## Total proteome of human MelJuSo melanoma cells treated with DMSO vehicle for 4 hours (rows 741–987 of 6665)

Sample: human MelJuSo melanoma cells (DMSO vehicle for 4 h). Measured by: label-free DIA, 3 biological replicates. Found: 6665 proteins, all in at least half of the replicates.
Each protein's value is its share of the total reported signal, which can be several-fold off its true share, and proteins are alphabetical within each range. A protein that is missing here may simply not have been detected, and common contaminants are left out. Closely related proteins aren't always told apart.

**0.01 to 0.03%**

| Gene name | Protein id |
| --- | --- |
| ABCE1 | P61221 |
| ACAT1 | P24752 |
| ACTL6A | O96019 |
| ADK | P55263 |
| ADSS2 | P30520 |
| AIMP2 | Q13155 |
| AIP | O00170 |
| AKR1B1 | P15121 |
| ALDH9A1 | P49189 |
| ALYREF | Q86V81 |
| AP1B1 | Q10567 |
| AP2A2/AP2A1 | O94973 |
| AP2B1 | P63010 |
| APEX1 | P27695 |
| APMAP | Q9HDC9 |
| ARPC5L | Q9BPX5 |
| ASNS | P08243 |
| ATAD3A | Q9NVI7 |
| ATP1B3 | P54709 |
| ATP2A2 | P16615 |
| ATP6V1A | P38606 |
| ATP6V1B2 | P21281 |
| ATP6V1E1 | P36543 |
| ATP6V1G1 | O75348 |
| BLVRA | P53004 |
| BOP1 | Q14137 |
| BPTF | Q12830 |
| BUD31 | P41223 |
| CACNG6 | Q9BXT2 |
| CAD | P27708 |
| CADM4 | Q8NFZ8 |
| CD2AP | Q9Y5K6 |
| CELF1 | Q92879 |
| CHORDC1 | Q9UHD1 |
| CLNS1A | P54105 |
| CNP | P09543 |
| COPA | P53621 |
| COPB2 | P35606 |
| COTL1 | Q14019 |
| COX7A2 | P14406 |
| CPSF6 | Q16630 |
| CSDE1 | O75534 |
| CSK | P41240 |
| CTPS1 | P17812 |
| CYC1 | P08574 |
| DCK | P27707 |
| DCTN2 | Q13561 |
| DCTPP1 | Q9H773 |
| DDB1 | Q16531 |
| DDX1 | Q92499 |
| DDX17 | Q92841 |
| DEK | P35659 |
| DKC1 | O60832 |
| DLST | P36957 |
| DNAJC9 | Q8WXX5 |
| DOCK7 | Q96N67 |
| DPYSL2 | Q16555 |
| DRAP1 | Q14919 |
| DYNLL1/DYNLL2 | P63167 |
| DYNLRB1 | Q9NP97 |
| EBNA1BP2 | Q99848 |
| ECT2 | Q9H8V3 |
| EHD4 | Q9H223 |
| EIF1 | P41567 |
| EIF3J | O75822 |
| EIF3M | Q7L2H7 |
| EIF4A2 | Q14240 |
| EIF4G3/EIF4G1 | O43432 |
| EMG1 | Q92979 |
| ENO2 | P09104 |
| ENY2 | Q9NPA8 |
| EPRS1 | P07814 |
| ERO1A | Q96HE7 |
| EXOSC6 | Q5RKV6 |
| EXOSC8 | Q96B26 |
| FARSA | Q9Y285 |
| FDPS | P14324 |
| FKBP10 | Q96AY3 |
| FKBP4 | Q02790 |
| FUBP3 | Q96I24 |
| FXR1 | P51114 |
| GALNT2 | Q10471 |
| GET3 | O43681 |
| GLS | O94925 |
| GNB1 | P62873 |
| GNPDA1 | P46926 |
| GRHPR | Q9UBQ7 |
| H1-10 | Q92522 |
| H2AC21 | Q8IUE6 |
| HEATR1 | Q9H583 |
| HECTD1 | Q9ULT8 |
| HINT1 | P49773 |
| HM13 | Q8TCT9 |
| HMGB1 | P09429 |
| HNRNPH3 | P31942 |
| HSD17B12 | Q53GQ0 |
| IGF2BP2 | Q9Y6M1 |
| IGF2R | P11717 |
| IPO8 | O15397 |
| IPO9 | Q96P70 |
| ISOC2 | Q96AB3 |
| ITGA6 | P23229 |
| KPNA3 | O00505 |
| KPNA6 | O60684 |
| LAMP2 | P13473 |
| LAP3 | P28838 |
| LASP1 | Q14847 |
| LSM4 | Q9Y4Z0 |
| LYPLA1 | O75608 |
| MAFF | Q9ULX9 |
| MAFG/MAFF | O15525 |
| MAPK1 | P28482 |
| MARCKSL1 | P49006 |
| MCCC2 | Q9HCC0 |
| MCM3 | P25205 |
| MOB1B/MOB1A | Q7L9L4 |
| MRPS17 | Q9Y2R5 |
| MSH2 | P43246 |
| MTHFD2 | P13995 |
| MTREX | P42285 |
| MYH10 | P35580 |
| MYH14 | Q7Z406 |
| MYO1C | O00159 |
| MYO9B | Q13459 |
| NAA15 | Q9BXJ9 |
| NAMPT | P43490 |
| NHERF1 | O14745 |
| NIBAN1 | Q9BZQ8 |
| NIBAN2 | Q96TA1 |
| NIP7 | Q9Y221 |
| NOL9 | Q5SY16 |
| NOP56 | O00567 |
| NOP58 | Q9Y2X3 |
| NOTCH2 | Q04721 |
| NPM3 | O75607 |
| NT5E | P21589 |
| NUDT21 | O43809 |
| NUP214 | P35658 |
| OCRL | Q01968 |
| OGDH | Q02218 |
| OTUB1 | Q96FW1 |
| PABPN1 | Q86U42 |
| PALLD | Q8WX93 |
| PCBP4 | P57723 |
| PGD | P52209 |
| PIN1 | Q13526 |
| PMPCA | Q10713 |
| PMS2 | P54278 |
| POLE3 | Q9NRF9 |
| POLR2C | P19387 |
| PPID | Q08752 |
| PPIF | P30405 |
| PPIL4 | Q8WUA2 |
| PPP1CA | P62136 |
| PPP1R14B | Q96C90 |
| PRKDC | P78527 |
| PRMT5 | O14744 |
| PRPF40A | O75400 |
| PRPF8 | Q6P2Q9 |
| PRR11 | Q96HE9 |
| PSMA3 | P25788 |
| PSMB5 | P28074 |
| PSMC4 | P43686 |
| PSMD11 | O00231 |
| PSMD13 | Q9UNM6 |
| PSMD4 | P55036 |
| PSMD5 | Q16401 |
| PSMD8 | P48556 |
| QARS1 | P47897 |
| RAB11B | Q15907 |
| RAB14 | P61106 |
| RAB35 | Q15286 |
| RALA/RALB | P11233 |
| RARS1 | P54136 |
| RBM28 | Q9NW13 |
| RBM4B/RBM4 | Q9BQ04 |
| RCN2 | Q14257 |
| RFC4 | P35249 |
| RHOC/RHOA | P08134 |
| RRM1 | P23921 |
| RRS1 | Q15050 |
| RSU1 | Q15404 |
| S100A1 | P23297 |
| S100B | P04271 |
| SAE1 | Q9UBE0 |
| SAR1B | Q9Y6B6 |
| SCRN1 | Q12765 |
| SDCBP | O00560 |
| SDHB | P21912 |
| SEC11A | P67812 |
| SEC23A | Q15436 |
| SEC23B | Q15437 |
| SEC24C | P53992 |
| SERBP1 | Q8NC51 |
| SHTN1 | A0MZ66 |
| SKIC8 | Q9GZS3 |
| SMN1 | Q16637 |
| SMU1 | Q2TAY7 |
| SNRNP200 | O75643 |
| SNRPD2 | P62316 |
| SNX1 | Q13596 |
| SORD | Q00796 |
| SQSTM1 | Q13501 |
| SRP72 | O76094 |
| SRP9 | P49458 |
| SSR1 | P43307 |
| STOM | P27105 |
| STRAP | Q9Y3F4 |
| STUB1 | Q9UNE7 |
| TFB1M | Q8WVM0 |
| TFG | Q92734 |
| TIMM13 | Q9Y5L4 |
| TIMM8B | Q9Y5J9 |
| TMED7 | Q9Y3B3 |
| TNPO1 | Q92973 |
| TOMM40 | O96008 |
| TOP1 | P11387 |
| TPM4 | P67936 |
| TRMT112 | Q9UI30 |
| TRMT61A | Q96FX7 |
| TUBG1 | P23258 |
| TXNDC12 | O95881 |
| TXNL1 | O43396 |
| TYMS | P04818 |
| U2AF1 | Q01081 |
| U2SURP | O15042 |
| UBA2 | Q9UBT2 |
| UBAP2L | Q14157 |
| UBE2C | O00762 |
| UBE2L3 | P68036 |
| UCHL3 | P15374 |
| UCHL5 | Q9Y5K5 |
| UGGT1 | Q9NYU2 |
| UGP2 | Q16851 |
| USP39 | Q53GS9 |
| VARS1 | P26640 |
| VCL | P18206 |
| VDAC3 | Q9Y277 |
| VPS35 | Q96QK1 |
| VTA1 | Q9NP79 |
| WDR1 | O75083 |
| WDR36 | Q8NI36 |
| WDR77 | Q9BQA1 |
| YARS1 | P54577 |
| ZNF207 | O43670 |
| ZNF326 | Q5BKZ1 |
| ZZEF1 | O43149 |